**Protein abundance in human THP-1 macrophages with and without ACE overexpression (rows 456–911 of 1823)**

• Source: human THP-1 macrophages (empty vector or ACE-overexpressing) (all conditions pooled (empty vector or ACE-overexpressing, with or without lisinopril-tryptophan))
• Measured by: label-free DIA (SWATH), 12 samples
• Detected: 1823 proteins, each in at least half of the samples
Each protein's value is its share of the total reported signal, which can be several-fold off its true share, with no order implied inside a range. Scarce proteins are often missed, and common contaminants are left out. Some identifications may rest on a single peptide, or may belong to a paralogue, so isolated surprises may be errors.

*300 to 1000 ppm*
• CCDC124 (Coiled-coil domain-containing protein 124) [Q96CT7]
• CCT6A (T-complex protein 1 subunit zeta) [P40227]
• CTSC (Dipeptidyl peptidase 1) [P53634]
• DSP (Desmoplakin) [P15924]
• EEF1G (Elongation factor 1-gamma) [P26641]
• ETHE1 (Persulfide dioxygenase ETHE1, mitochondrial) [O95571]
• FTH1 (Ferritin heavy chain) [P02794]
• H3-7 (Histone H3-7) [Q5TEC6]
• LAMTOR1 (Ragulator complex protein LAMTOR1) [Q6IAA8]
• LSP1 (Lymphocyte-specific protein 1) [P33241]
• NUDT5 (ADP-sugar pyrophosphatase) [Q9UKK9]
• RPL17 (Large ribosomal subunit protein uL22) [P18621]
• RPL35 (Large ribosomal subunit protein uL29) [P42766]
• SKP1 (S-phase kinase-associated protein 1) [P63208]
• SYNGR2 (Synaptogyrin-2) [O43760]
• TMX1 (Thioredoxin-related transmembrane protein 1) [Q9H3N1]
• VDAC1 (Non-selective voltage-gated ion channel VDAC1) [P21796]

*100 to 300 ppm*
• ABI1 (Abl interactor 1) [Q8IZP0]
• ACADM (Medium-chain specific acyl-CoA dehydrogenase, mitochondrial) [P11310]
• ACAT1 (Acetyl-CoA acetyltransferase, mitochondrial) [P24752]
• ACIN1 (Apoptotic chromatin condensation inducer in the nucleus) [Q9UKV3]
• ACP1 (Low molecular weight phosphotyrosine protein phosphatase) [P24666]
• ACTN4 (Alpha-actinin-4) [O43707]
• ACTR2 (Actin-related protein 2) [P61160]
• ACTR3 (Actin-related protein 3) [P61158]
• ACYP2 (Acylphosphatase-2) [P14621]
• ADGRE5 (Adhesion G protein-coupled receptor E5) [P48960]
• ADH5 (Alcohol dehydrogenase class-3) [P11766]
• ADK (Adenosine kinase) [P55263]
• ADRM1 (Proteasomal ubiquitin receptor ADRM1) [Q16186]
• AGA (N(4)-(beta-N-acetylglucosaminyl)-L-asparaginase) [P20933]
• AHCY (Adenosylhomocysteinase) [P23526]
• AIP (AH receptor-interacting protein) [O00170]
• AK1 (Adenylate kinase isoenzyme 1) [P00568]
• AKR1A1 (Aldo-keto reductase family 1 member A1) [P14550]
• AKR1B1 (Aldo-keto reductase family 1 member B1) [P15121]
• ALCAM (CD166 antigen) [Q13740]
• ALDOC (Fructose-bisphosphate aldolase C) [P09972]
• ALYREF (THO complex subunit 4) [Q86V81]
• ANP32E (Acidic leucine-rich nuclear phosphoprotein 32 family member E) [Q9BTT0]
• ANXA11 (Annexin A11) [P50995]
• ANXA6 (Annexin A6) [P08133]
• APBB1IP (Amyloid beta A4 precursor protein-binding family B member 1-interacting protein) [Q7Z5R6]
• APEX1 (DNA repair nuclease/redox regulator APEX1) [P27695]
• APOE (Apolipoprotein E) [P02649]
• ARCN1 (Coatomer subunit delta) [P48444]
• ARFGAP2 (ADP-ribosylation factor GTPase-activating protein 2) [Q8N6H7]
• ARGLU1 (Arginine and glutamate-rich protein 1) [Q9NWB6]
• ARL8B (ADP-ribosylation factor-like protein 8B) [Q9NVJ2]
• ARPC2 (Actin-related protein 2/3 complex subunit 2) [O15144]
• ASAH1 (Acid ceramidase) [Q13510]
• ASS1 (Argininosuccinate synthase) [P00966]
• ATP1B3 (Sodium/potassium-transporting ATPase subunit beta-3) [P54709]
• ATP5F1C (ATP synthase F(1) complex subunit gamma, mitochondrial) [P36542]
• ATP5ME (ATP synthase F(0) complex subunit e, mitochondrial) [P56385]
• ATP6V1A (V-type proton ATPase catalytic subunit A) [P38606]
• ATP6V1B2 (V-type proton ATPase subunit B, brain isoform) [P21281]
• ATP6V1E1 (V-type proton ATPase subunit E 1) [P36543]
• ATXN2L (Ataxin-2-like protein) [Q8WWM7]
• BASP1 (Brain acid soluble protein 1) [P80723]
• BCLAF1 (Bcl-2-associated transcription factor 1) [Q9NYF8]
• BOLA2 (BolA-like protein 2) [Q9H3K6]
• BRK1 (Protein BRICK1) [Q8WUW1]
• BST1 (ADP-ribosyl cyclase/cyclic ADP-ribose hydrolase 2) [Q10588]
• BUB3 (Mitotic checkpoint protein BUB3) [O43684]
• CACYBP (Calcyclin-binding protein) [Q9HB71]
• CAPRIN1 (Caprin-1) [Q14444]
• CAPZA2 (F-actin-capping protein subunit alpha-2) [P47755]
• CBFB (Core-binding factor subunit beta) [Q13951]
• CBX1 (Chromobox protein homolog 1) [P83916]
• CBX3 (Chromobox protein homolog 3) [Q13185]
• CBX5 (Chromobox protein homolog 5) [P45973]
• CCAR2 (Cell cycle and apoptosis regulator protein 2) [Q8N163]
• CCDC43 (Coiled-coil domain-containing protein 43) [Q96MW1]
• CCS (Copper chaperone for superoxide dismutase) [O14618]
• CCT4 (T-complex protein 1 subunit delta) [P50991]
• CCT7 (T-complex protein 1 subunit eta) [Q99832]
• CCT8 (T-complex protein 1 subunit theta) [P50990]
• CD36 (Platelet glycoprotein 4) [P16671]
• CDC42 (Cell division control protein 42 homolog) [P60953]
• CDC5L (Cell division cycle 5-like protein) [Q99459]
• CDKN2C (Cyclin-dependent kinase 4 inhibitor C) [P42773]
• CELA2A (Chymotrypsin-like elastase family member 2A) [P08217]
• CETN2 (Centrin-2) [P41208]
• CHMP2B (Charged multivesicular body protein 2b) [Q9UQN3]
• CLIC4 (Chloride intracellular channel protein 4) [Q9Y696]
• CLTC (Clathrin heavy chain 1) [Q00610]
• CMC1 (COX assembly mitochondrial protein homolog) [Q7Z7K0]
• CNDP2 (Cytosolic non-specific dipeptidase) [Q96KP4]
• COA6 (Cytochrome c oxidase assembly factor 6 homolog) [Q5JTJ3]
• COPE (Coatomer subunit epsilon) [O14579]
• CORO7 (Coronin-7) [P57737]
• COX17 (Cytochrome c oxidase copper chaperone) [Q14061]
• COX4I1 (Cytochrome c oxidase subunit 4 isoform 1, mitochondrial) [P13073]
• COX6B1 (Cytochrome c oxidase subunit 6B1) [P14854]
• COX7A2 (Cytochrome c oxidase subunit 7A2, mitochondrial) [P14406]
• CREB1 (Cyclic AMP-responsive element-binding protein 1) [P16220]
• CRELD2 (Protein disulfide isomerase CRELD2) [Q6UXH1]
• CRK (Adapter molecule crk) [P46108]
• CRKL (Crk-like protein) [P46109]
• CSRP1 (Cysteine and glycine-rich protein 1) [P21291]
• CSTF2 (Cleavage stimulation factor subunit 2) [P33240]
• CTPS1 (CTP synthase 1) [P17812]
• CTSG (Cathepsin G) [P08311]
• CTSH (Pro-cathepsin H) [P09668]
• CTTN (Src substrate cortactin) [Q14247]
• CYRIB (CYFIP-related Rac1 interactor B) [Q9NUQ9]
• CZIB (CXXC motif containing zinc binding protein) [Q9NWV4]
• DARS1 (Aspartate--tRNA ligase, cytoplasmic) [P14868]
• DBN1 (Drebrin) [Q16643]
• DBNL (Drebrin-like protein) [Q9UJU6]
• DBT (Lipoamide acyltransferase component of branched-chain alpha-keto acid dehydrogenase complex, mitochondrial) [P11182]
• DDX17 (Probable ATP-dependent RNA helicase DDX17) [Q92841]
• DDX39B (Spliceosome RNA helicase DDX39B) [Q13838]
• DEK (Protein DEK) [P35659]
• DENR (Density-regulated protein) [O43583]
• DFFA (DNA fragmentation factor subunit alpha) [O00273]
• DHX9 (ATP-dependent RNA helicase A) [Q08211]
• DLAT (Dihydrolipoyllysine-residue acetyltransferase component of pyruvate dehydrogenase complex, mitochondrial) [P10515]
• DLD (Dihydrolipoyl dehydrogenase, mitochondrial) [P09622]
• DLST (Dihydrolipoyllysine-residue succinyltransferase component of 2-oxoglutarate dehydrogenase complex, mitochondrial) [P36957]
• DNAJB11 (DnaJ homolog subfamily B member 11) [Q9UBS4]
• DPP7 (Dipeptidyl peptidase 2) [Q9UHL4]
• DPY30 (Protein dpy-30 homolog) [Q9C005]
• DTYMK (Thymidylate kinase) [P23919]
• DUT (Deoxyuridine 5'-triphosphate nucleotidohydrolase, mitochondrial) [P33316]
• DYNLRB1 (Dynein light chain roadblock-type 1) [Q9NP97]
• ECH1 (Delta(3,5)-Delta(2,4)-dienoyl-CoA isomerase, mitochondrial) [Q13011]
• ECM1 (Extracellular matrix protein 1) [Q16610]
• EEA1 (Early endosome antigen 1) [Q15075]
• EIF1 (Eukaryotic translation initiation factor 1) [P41567]
• EIF1AX (Eukaryotic translation initiation factor 1A, X-chromosomal) [P47813]
• EIF2S1 (Eukaryotic translation initiation factor 2 subunit 1) [P05198]
• EIF3A (Eukaryotic translation initiation factor 3 subunit A) [Q14152]
• EIF3G (Eukaryotic translation initiation factor 3 subunit G) [O75821]
• EIF3I (Eukaryotic translation initiation factor 3 subunit I) [Q13347]
• EIF4A1 (Eukaryotic initiation factor 4A-I) [P60842]
• EIF4G1 (Eukaryotic translation initiation factor 4 gamma 1) [Q04637]
• EIF5 (Eukaryotic translation initiation factor 5) [P55010]
• ELOC (Elongin-C) [Q15369]
• EPB41L2 (Band 4.1-like protein 2) [O43491]
• ERLIN2 (Erlin-2) [O94905]
• ESD (S-formylglutathione hydrolase) [P10768]
• ETFA (Electron transfer flavoprotein subunit alpha, mitochondrial) [P13804]
• ETFB (Electron transfer flavoprotein subunit beta) [P38117]
• EWSR1 (RNA-binding protein EWS) [Q01844]
• EZR (Ezrin) [P15311]
• FAM107B (Protein FAM107B) [Q9H098]
• FAM136A (Protein FAM136A) [Q96C01]
• FCER1G (High affinity immunoglobulin epsilon receptor subunit gamma) [P30273]
• FERMT3 (Fermitin family homolog 3) [Q86UX7]
• FH (Fumarate hydratase, mitochondrial) [P07954]
• FMNL1 (Formin-like protein 1) [O95466]
• FSCN1 (Fascin) [Q16658]
• FUBP3 (Far upstream element-binding protein 3) [Q96I24]
• G3BP1 (Ras GTPase-activating protein-binding protein 1) [Q13283]
• G6PD (Glucose-6-phosphate 1-dehydrogenase) [P11413]
• GABARAP/GABARAPL2/GABARAPL1 (Gamma-aminobutyric acid receptor-associated protein) [O95166]
• GARS1 (Glycine--tRNA ligase) [P41250]
• GATD3 (Glutamine amidotransferase-like class 1 domain-containing protein 3, mitochondrial) [P0DPI2]
• GGCT (Gamma-glutamylcyclotransferase) [O75223]
• GLUD1 (Glutamate dehydrogenase 1, mitochondrial) [P00367]
• GMFB (Glia maturation factor beta) [P60983]
• GNB1 (Guanine nucleotide-binding protein G(I)/G(S)/G(T) subunit beta-1) [P62873]
• GNS (N-acetylglucosamine-6-sulfatase) [P15586]
• GORASP2 (Golgi reassembly-stacking protein 2) [Q9H8Y8]
• GPI (Glucose-6-phosphate isomerase) [P06744]
• GRB2 (Growth factor receptor-bound protein 2) [P62993]
• GSS (Glutathione synthetase) [P48637]
• GYG1 (Glycogenin-1) [P46976]
• H2AZ1/H2AZ2 (Histone H2A.Z) [P0C0S5]
• HADH (Hydroxyacyl-coenzyme A dehydrogenase, mitochondrial) [Q16836]
• HADHA (Trifunctional enzyme subunit alpha, mitochondrial) [P40939]
• HAGH (Hydroxyacylglutathione hydrolase, mitochondrial) [Q16775]
• HEXB (Beta-hexosaminidase subunit beta) [P07686]
• HINT2 (Adenosine 5'-monophosphoramidase HINT2) [Q9BX68]
• HM13 (Signal peptide peptidase) [Q8TCT9]
• HMGB1 (High mobility group protein B1) [P09429]
• HMGB3 (High mobility group protein B3) [O15347]
• HNRNPH2 (Heterogeneous nuclear ribonucleoprotein H2) [P55795]
• HNRNPL (Heterogeneous nuclear ribonucleoprotein L) [P14866]
• HNRNPUL1 (Heterogeneous nuclear ribonucleoprotein U-like protein 1) [Q9BUJ2]
• HNRNPUL2 (Heterogeneous nuclear ribonucleoprotein U-like protein 2) [Q1KMD3]
• HP1BP3 (Heterochromatin protein 1-binding protein 3) [Q5SSJ5]
• HSD17B4 (Peroxisomal multifunctional enzyme type 2) [P51659]
• HSP90AB4P (Putative heat shock protein HSP 90-beta 4) [Q58FF6]
• HUWE1 (E3 ubiquitin-protein ligase HUWE1) [Q7Z6Z7]
• HYOU1 (Hypoxia up-regulated protein 1) [Q9Y4L1]
• ICAM1 (Intercellular adhesion molecule 1) [P05362]
• IDH1 (Isocitrate dehydrogenase [NADP] cytoplasmic) [O75874]
• IL1RN (Interleukin-1 receptor antagonist protein) [P18510]
• ILF3 (Interleukin enhancer-binding factor 3) [Q12906]
• IMPA1 (Inositol monophosphatase 1) [P29218]
• IMPDH2 (Inosine-5'-monophosphate dehydrogenase 2) [P12268]
• INIP (SOSS complex subunit C) [Q9NRY2]
• IQGAP1 (Ras GTPase-activating-like protein IQGAP1) [P46940]
• ITGA5 (Integrin alpha-5) [P08648]
• ITGB1 (Integrin beta-1) [P05556]
• ITGB5 (Integrin beta-5) [P18084]
• JPT1 (Jupiter microtubule associated homolog 1) [Q9UK76]
• JUP (Junction plakoglobin) [P14923]
• KATNAL2 (Katanin p60 ATPase-containing subunit A-like 2) [Q8IYT4]
• KHDRBS1 (KH domain-containing, RNA-binding, signal transduction-associated protein 1) [Q07666]
• KPNB1 (Importin subunit beta-1) [Q14974]
• KTN1 (Kinectin) [Q86UP2]
• LAIR1/LAIR2 (Leukocyte-associated immunoglobulin-like receptor 1) [Q6GTX8]
• LAMTOR3 (Ragulator complex protein LAMTOR3) [Q9UHA4]
• LAMTOR4 (Ragulator complex protein LAMTOR4) [Q0VGL1]
• LAMTOR5 (Ragulator complex protein LAMTOR5) [O43504]
• LAP3 (Cytosol aminopeptidase) [P28838]
• LEMD2 (LEM domain-containing protein 2) [Q8NC56]
• LETM1 (Mitochondrial proton/calcium exchanger protein) [O95202]
• LGALS9 (Galectin-9) [O00182]
• LONP1 (Lon protease homolog, mitochondrial) [P36776]
• LRPAP1 (Alpha-2-macroglobulin receptor-associated protein) [P30533]
• LRRC59 (Leucine-rich repeat-containing protein 59) [Q96AG4]
• LRRFIP1 (Leucine-rich repeat flightless-interacting protein 1) [Q32MZ4]
• LUC7L2 (Putative RNA-binding protein Luc7-like 2) [Q9Y383]
• LYPLA1 (Acyl-protein thioesterase 1) [O75608]
• LYZ (Lysozyme C) [P61626]
• LZIC (Protein LZIC) [Q8WZA0]
• MAP1S (Microtubule-associated protein 1S) [Q66K74]
• MAP7D1 (MAP7 domain-containing protein 1) [Q3KQU3]
• MAPK1 (Mitogen-activated protein kinase 1) [P28482]
• MAT2B (Methionine adenosyltransferase 2 subunit beta) [Q9NZL9]
• MATR3 (Matrin-3) [P43243]
• MAX (Protein max) [P61244]
• MCFD2 (Multiple coagulation factor deficiency protein 2) [Q8NI22]
• MICAL1 ([F-actin]-monooxygenase MICAL1) [Q8TDZ2]
• MLEC (Malectin) [Q14165]
• MRPL12 (Large ribosomal subunit protein bL12m) [P52815]
• MT-CO2 (Cytochrome c oxidase subunit 2) [P00403]
• MYO1F (Unconventional myosin-If) [O00160]
• NAGA (Alpha-N-acetylgalactosaminidase) [P17050]
• NARS1 (Asparagine--tRNA ligase, cytoplasmic) [O43776]
• NAXE (NAD(P)H-hydrate epimerase) [Q8NCW5]
• NCSTN (Nicastrin) [Q92542]
• NDUFA2 (NADH dehydrogenase [ubiquinone] 1 alpha subcomplex subunit 2) [O43678]
• NDUFA8 (NADH dehydrogenase [ubiquinone] 1 alpha subcomplex subunit 8) [P51970]
• NDUFS6 (NADH dehydrogenase [ubiquinone] iron-sulfur protein 6, mitochondrial) [O75380]
• NES (Nestin) [P48681]
• NME2P1 (Putative nucleoside diphosphate kinase) [O60361]
• NOLC1 (Nucleolar and coiled-body phosphoprotein 1) [Q14978]
• NOTCH4 (Neurogenic locus notch homolog protein 4) [Q99466]
• NPTN (Neuroplastin) [Q9Y639]
• NRGN (Neurogranin) [Q92686]
• NUP50 (Nuclear pore complex protein Nup50) [Q9UKX7]
• OCIAD1 (OCIA domain-containing protein 1) [Q9NX40]
• OXSR1 (Serine/threonine-protein kinase OSR1) [O95747]
• PA2G4 (Proliferation-associated protein 2G4) [Q9UQ80]
• PABPC4 (Polyadenylate-binding protein 4) [Q13310]
• PABPN1 (Polyadenylate-binding protein 2) [Q86U42]
• PAFAH1B2 (Platelet-activating factor acetylhydrolase IB subunit alpha2) [P68402]
• PAK2 (Serine/threonine-protein kinase PAK 2) [Q13177]
• PARP1 (Poly [ADP-ribose] polymerase 1) [P09874]
• PCBP1 (Poly(rC)-binding protein 1) [Q15365]
• PCM1 (Pericentriolar material 1 protein) [Q15154]
• PDCD5 (Programmed cell death protein 5) [O14737]
• PDCD6IP (Programmed cell death 6-interacting protein) [Q8WUM4]
• PDHB (Pyruvate dehydrogenase E1 component subunit beta, mitochondrial) [P11177]
• PDLIM7 (PDZ and LIM domain protein 7) [Q9NR12]
• PDS5B (Sister chromatid cohesion protein PDS5 homolog B) [Q9NTI5]
• PECAM1 (Platelet endothelial cell adhesion molecule) [P16284]
• PEX19 (Peroxisomal biogenesis factor 19) [P40855]
• PFDN4 (Prefoldin subunit 4) [Q9NQP4]
• PGLS (6-phosphogluconolactonase) [O95336]
• PGM2 (Phosphopentomutase) [Q96G03]
• PGRMC1 (Membrane-associated progesterone receptor component 1) [O00264]
• PHF5A (PHD finger-like domain-containing protein 5A) [Q7RTV0]
• PIN1 (Peptidyl-prolyl cis-trans isomerase NIMA-interacting 1) [Q13526]
• PLCB2 (1-phosphatidylinositol 4,5-bisphosphate phosphodiesterase beta-2) [Q00722]
• PLD3 (5'-3' exonuclease PLD3) [Q8IV08]
• PLEK (Pleckstrin) [P08567]
• PLIN3 (Perilipin-3) [O60664]
• PNP (Purine nucleoside phosphorylase) [P00491]
• PPA1 (Inorganic pyrophosphatase) [Q15181]
• PPA2 (Inorganic pyrophosphatase 2, mitochondrial) [Q9H2U2]
• PPID (Peptidyl-prolyl cis-trans isomerase D) [Q08752]
• PPIH (Peptidyl-prolyl cis-trans isomerase H) [O43447]
• PPM1G (Protein phosphatase 1G) [O15355]
• PPP1R7 (Protein phosphatase 1 regulatory subunit 7) [Q15435]
• PPP1R9B (Neurabin-2) [Q96SB3]
• PPP2CB/PPP2CA (Serine/threonine-protein phosphatase 2A catalytic subunit beta isoform) [P62714]
• PPP2R2A (Serine/threonine-protein phosphatase 2A 55 kDa regulatory subunit B alpha isoform) [P63151]
• PPP3R1 (Calcineurin subunit B type 1) [P63098]
• PQBP1 (Polyglutamine-binding protein 1) [O60828]
• PRKAR1A (cAMP-dependent protein kinase type I-alpha regulatory subunit) [P10644]
• PRKAR2A (cAMP-dependent protein kinase type II-alpha regulatory subunit) [P13861]
• PRPF31 (U4/U6 small nuclear ribonucleoprotein Prp31) [Q8WWY3]
• PSIP1 (PC4 and SFRS1-interacting protein) [O75475]
• PSMA1 (Proteasome subunit alpha type-1) [P25786]
• PSMA2 (Proteasome subunit alpha type-2) [P25787]
• PSMA4 (Proteasome subunit alpha type-4) [P25789]
• PSMA6 (Proteasome subunit alpha type-6) [P60900]
• PSMB1 (Proteasome subunit beta type-1) [P20618]
• PSMB4 (Proteasome subunit beta type-4) [P28070]
• PSMB8 (Proteasome subunit beta type-8) [P28062]
• PSMB9 (Proteasome subunit beta type-9) [P28065]
• PSMC3 (26S proteasome regulatory subunit 6A) [P17980]
• PSMD1 (26S proteasome non-ATPase regulatory subunit 1) [Q99460]
• PSMD10 (26S proteasome non-ATPase regulatory subunit 10) [O75832]
• PSMD14 (26S proteasome non-ATPase regulatory subunit 14) [O00487]
• PSME2 (Proteasome activator complex subunit 2) [Q9UL46]
• PSPC1 (Paraspeckle component 1) [Q8WXF1]
• PTBP2 (Polypyrimidine tract-binding protein 2) [Q9UKA9]
• PTGS1 (Prostaglandin G/H synthase 1) [P23219]
• PTPN12 (Tyrosine-protein phosphatase non-receptor type 12) [Q05209]
• PTPRC (Receptor-type tyrosine-protein phosphatase C) [P08575]
• PUF60 (Poly(U)-binding-splicing factor PUF60) [Q9UHX1]
• PYCARD (Apoptosis-associated speck-like protein containing a CARD) [Q9ULZ3]
• PYM1 (Partner of Y14 and mago) [Q9BRP8]
• QKI (KH domain-containing RNA-binding protein QKI) [Q96PU8]
• RAB10 (Ras-related protein Rab-10) [P61026]
• RAB11B (Ras-related protein Rab-11B) [Q15907]
• RAB7A (Ras-related protein Rab-7a) [P51149]
• RABL6 (Rab-like protein 6) [Q3YEC7]
• RACK1 (Small ribosomal subunit protein RACK1) [P63244]
• RALB (Ras-related protein Ral-B) [P11234]
• RANBP2 (E3 SUMO-protein ligase RanBP2) [P49792]
• RBM14 (RNA-binding protein 14) [Q96PK6]
• RBM3 (RNA-binding protein 3) [P98179]
• RBM4 (RNA-binding protein 4) [Q9BWF3]
• RBM8A (RNA-binding protein 8A) [Q9Y5S9]
• RNF13 (E3 ubiquitin-protein ligase RNF13) [O43567]
• RNF181 (E3 ubiquitin-protein ligase RNF181) [Q9P0P0]
• RPL10 (Large ribosomal subunit protein uL16) [P27635]
• RPL11 (Large ribosomal subunit protein uL5) [P62913]
• RPL12 (Large ribosomal subunit protein uL11) [P30050]
• RPL14 (Large ribosomal subunit protein eL14) [P50914]
• RPL15 (Large ribosomal subunit protein eL15) [P61313]
• RPL18 (Large ribosomal subunit protein eL18) [Q07020]
• RPL21 (Large ribosomal subunit protein eL21) [P46778]
• RPL23 (Large ribosomal subunit protein uL14) [P62829]
• RPL24 (Large ribosomal subunit protein eL24) [P83731]
• RPL28 (Large ribosomal subunit protein eL28) [P46779]
• RPL29 (Large ribosomal subunit protein eL29) [P47914]
• RPL30 (Large ribosomal subunit protein eL30) [P62888]
• RPL4 (Large ribosomal subunit protein uL4) [P36578]
• RPL5 (Large ribosomal subunit protein uL18) [P46777]
• RPL6 (Large ribosomal subunit protein eL6) [Q02878]
• RPL7 (Large ribosomal subunit protein uL30) [P18124]
• RPLP0 (Large ribosomal subunit protein uL10) [P05388]
• RPN1 (Dolichyl-diphosphooligosaccharide--protein glycosyltransferase subunit 1) [P04843]
• RPS15A (Small ribosomal subunit protein uS8) [P62244]
• RPS16 (Small ribosomal subunit protein uS9) [P62249]
• RPS17 (Small ribosomal subunit protein eS17) [P08708]
• RPS19 (Small ribosomal subunit protein eS19) [P39019]
• RPS2 (Small ribosomal subunit protein uS5) [P15880]
• RPS20 (Small ribosomal subunit protein uS10) [P60866]
• RPS24 (Small ribosomal subunit protein eS24) [P62847]
• RPS27 (Small ribosomal subunit protein eS27) [P42677]
• RPS3 (Small ribosomal subunit protein uS3) [P23396]
• RPS6 (Small ribosomal subunit protein eS6) [P62753]
• RPS8 (Small ribosomal subunit protein eS8) [P62241]
• RSL1D1 (Ribosomal L1 domain-containing protein 1) [O76021]
• RUVBL1 (RuvB-like 1) [Q9Y265]
• RUVBL2 (RuvB-like 2) [Q9Y230]
• RWDD1 (RWD domain-containing protein 1) [Q9H446]
• S100A10 (Protein S100-A10) [P60903]
• S100P (Protein S100-P) [P25815]
• SAFB (Scaffold attachment factor B1) [Q15424]
• SAFB2 (Scaffold attachment factor B2) [Q14151]
• SAMHD1 (Deoxynucleoside triphosphate triphosphohydrolase SAMHD1) [Q9Y3Z3]
• SAP30BP (SAP30-binding protein) [Q9UHR5]
• SARS1 (Serine--tRNA ligase, cytoplasmic) [P49591]
• SDF2L1 (Stromal cell-derived factor 2-like protein 1) [Q9HCN8]
• SDF4 (45 kDa calcium-binding protein) [Q9BRK5]
• SEPTIN11 (Septin-11) [Q9NVA2]
• SEPTIN2 (Septin-2) [Q15019]
• SERF2 (Small EDRK-rich factor 2) [P84101]
• SERPINH1 (Serpin H1) [P50454]
• SF1 (Splicing factor 1) [Q15637]
• SF3A1 (Splicing factor 3A subunit 1) [Q15459]
• SGTA (Small glutamine-rich tetratricopeptide repeat-containing protein alpha) [O43765]
• SH3GL1 (Endophilin-A2) [Q99961]
• SLC12A7 (Solute carrier family 12 member 7) [Q9Y666]
• SLC25A3 (Solute carrier family 25 member 3) [Q00325]
• SLC25A5 (ADP/ATP translocase 2) [P05141]
• SMAP2 (Stromal membrane-associated protein 2) [Q8WU79]
• SND1 (Staphylococcal nuclease domain-containing protein 1) [Q7KZF4]
• SNRNP200 (U5 small nuclear ribonucleoprotein 200 kDa helicase) [O75643]
• SNRPA1 (U2 small nuclear ribonucleoprotein A') [P09661]
• SNRPB (Small nuclear ribonucleoprotein-associated proteins B and B') [P14678]
• SNRPD3 (Small nuclear ribonucleoprotein Sm D3) [P62318]
• SON (Protein SON) [P18583]
• SPAG9 (C-Jun-amino-terminal kinase-interacting protein 4) [O60271]
• SPP1 (Osteopontin) [P10451]
• SQOR (Sulfide:quinone oxidoreductase, mitochondrial) [Q9Y6N5]
• SRI (Sorcin) [P30626]
• SRM (Spermidine synthase) [P19623]
• SRP14 (Signal recognition particle 14 kDa protein) [P37108]
• SRRM1 (Serine/arginine repetitive matrix protein 1) [Q8IYB3]
• SRRT (Serrate RNA effector molecule homolog) [Q9BXP5]
• SRSF10 (Serine/arginine-rich splicing factor 10) [O75494]
• SRSF11 (Serine/arginine-rich splicing factor 11) [Q05519]
• SRSF5 (Serine/arginine-rich splicing factor 5) [Q13243]
• SSB (Lupus La protein) [P05455]
• SSR1 (Translocon-associated protein subunit alpha) [P43307]
• STIM1 (Stromal interaction molecule 1) [Q13586]
• STK10 (Serine/threonine-protein kinase 10) [O94804]
• STOML2 (Stomatin-like protein 2, mitochondrial) [Q9UJZ1]
• STX7 (Syntaxin-7) [O15400]
• SUGT1 (Protein SGT1 homolog) [Q9Y2Z0]
• SUMF2 (Inactive C-alpha-formylglycine-generating enzyme 2) [Q8NBJ7]
• SUMO1 (Small ubiquitin-related modifier 1) [P63165]
• SYAP1 (Synapse-associated protein 1) [Q96A49]
• TCEA1 (Transcription elongation factor A protein 1) [P23193]
• TCOF1 (Treacle protein) [Q13428]
• TCP1 (T-complex protein 1 subunit alpha) [P17987]
• TFG (Protein TFG) [Q92734]
• TIAL1 (Nucleolysin TIAR) [Q01085]
• TIMM10 (Mitochondrial import inner membrane translocase subunit Tim10) [P62072]
• TIMM13 (Mitochondrial import inner membrane translocase subunit Tim13) [Q9Y5L4]
• TIMM8A (Mitochondrial import inner membrane translocase subunit Tim8 A) [O60220]
• TIMM8B (Mitochondrial import inner membrane translocase subunit Tim8 B) [Q9Y5J9]
• TMED10 (Transmembrane emp24 domain-containing protein 10) [P49755]
• TOLLIP (Toll-interacting protein) [Q9H0E2]
• TOM1 (Target of Myb1 membrane trafficking protein) [O60784]
• TOMM20 (Mitochondrial import receptor subunit TOM20 homolog) [Q15388]
• TPR (Nucleoprotein TPR) [P12270]
• TRA2A (Transformer-2 protein homolog alpha) [Q13595]
• TTC1 (Tetratricopeptide repeat protein 1) [Q99614]
• TTC3 (E3 ubiquitin-protein ligase TTC3) [P53804]
• TUBB6 (Tubulin beta-6 chain) [Q9BUF5]
• TWF2 (Twinfilin-2) [Q6IBS0]
• TXNDC17 (Thioredoxin domain-containing protein 17) [Q9BRA2]
• TXNL1 (Thioredoxin-like protein 1) [O43396]
• TYROBP (TYRO protein tyrosine kinase-binding protein) [O43914]
• U2AF2 (Splicing factor U2AF 65 kDa subunit) [P26368]
• UBA1 (Ubiquitin-like modifier-activating enzyme 1) [P22314]
• UBE2L3 (Ubiquitin-conjugating enzyme E2 L3) [P68036]
• UBE2N (Ubiquitin-conjugating enzyme E2 N) [P61088]
• UBQLN2 (Ubiquilin-2) [Q9UHD9]
• UBXN1 (UBX domain-containing protein 1) [Q04323]
• UCHL3 (Ubiquitin carboxyl-terminal hydrolase isozyme L3) [P15374]
• UFM1 (Ubiquitin-fold modifier 1) [P61960]
• UQCRFS1 (Cytochrome b-c1 complex subunit Rieske, mitochondrial) [P47985]
• USO1 (General vesicular transport factor p115) [O60763]
• VAMP8 (Vesicle-associated membrane protein 8) [Q9BV40]
• VAPA (Vesicle-associated membrane protein-associated protein A) [Q9P0L0]
• VAPB (Vesicle-associated membrane protein-associated protein B/C) [O95292]
• VDAC2 (Non-selective voltage-gated ion channel VDAC2) [P45880]
• VDAC3 (Non-selective voltage-gated ion channel VDAC3) [Q9Y277]
• WARS1 (Tryptophan--tRNA ligase, cytoplasmic) [P23381]
• WASF2 (Actin-binding protein WASF2) [Q9Y6W5]
• WBP11 (WW domain-binding protein 11) [Q9Y2W2]
• WIPF1 (WAS/WASL-interacting protein family member 1) [O43516]
• XRCC5 (X-ray repair cross-complementing protein 5) [P13010]
• XRCC6 (X-ray repair cross-complementing protein 6) [P12956]
• YARS1 (Tyrosine--tRNA ligase, cytoplasmic) [P54577]
• YTHDF3 (YTH domain-containing family protein 3) [Q7Z739]
• YWHAH (14-3-3 protein eta) [Q04917]
• YWHAQ (14-3-3 protein theta) [P27348]
• ZMPSTE24 (CAAX prenyl protease 1 homolog) [O75844]
• ZNRD2 (Protein ZNRD2) [O60232]
• ZRANB2 (Zinc finger Ran-binding domain-containing protein 2) [O95218]